Phosphatidylethanolamine species in bovine corpus luteum lipid droplets

Droplets of stored lipid were isolated from cow corpora lutea, the ovarian structures that make progesterone, by sucrose-gradient flotation. Phosphatidylethanolamine, alongside phosphatidylcholine, is part of the phospholipid monolayer that surrounds each droplet. This list covers phosphatidylethanolamines and lysophosphatidylethanolamines measured by targeted LC-MS/MS.

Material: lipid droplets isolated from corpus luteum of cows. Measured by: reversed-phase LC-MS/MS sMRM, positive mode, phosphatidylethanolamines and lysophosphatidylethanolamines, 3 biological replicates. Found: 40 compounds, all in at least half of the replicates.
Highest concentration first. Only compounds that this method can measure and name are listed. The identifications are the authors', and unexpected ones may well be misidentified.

* PE 38:4
* PE 36:2
* PE 36:4
* PE 34:1
* PE 36:1
* PE 34:2
* PE 36:3
* PE 38:5
* PE 40:7
* PE 38:3
* PE 40:4
* PE 40:5
* PE 38:2
* PE 40:8
* PE 42:5
* PE O-38:6
* PE 42:6
* LPE 20:4
* PE 38:1
* PE 36:6
* PE 38:6
* PE O-40:5
* PE 42:4
* LPE 22:4
* PE P-34:1 or PE O-34:2
* PE 34:0
* LPE 18:0
* PE P-34:2 or PE O-34:3
* PE 42:8
* PE 34:3
* LPE 18:1
* PE O-34:4
* LPE 20:5
* LPE 16:0
* PE 40:1
* PE 30:1
* LPE 22:6
* PE 36:0
* PE P-36:1 or PE O-36:2
* LPE 18:2

No single species dominates: PE 38:4, 36:2, 36:4 and 34:1 each make up a similar large part of the list. Ether-linked (plasmalogen-type) and lyso species are minor.